== Rattus norvegicus Grik2 (Glutamate receptor ionotropic, kainate 2) ==

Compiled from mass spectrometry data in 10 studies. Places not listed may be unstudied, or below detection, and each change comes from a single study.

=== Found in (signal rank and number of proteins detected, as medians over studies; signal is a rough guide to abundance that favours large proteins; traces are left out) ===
- frontal cortex [#2700 of 6700 (1 study)]
- hippocampus [#3100 of 8000 (3 studies, 1700 to 3600)]
- nucleus accumbens [#2800 of 5900 (2 studies, 2700 to 2800)]
- cerebral cortex [#2300 of 3900 (1 study)]
- lateral septum [#2300 of 3800 (1 study)]
- spinal cord [#2500 of 3900 (2 studies, 2000 to 2900)]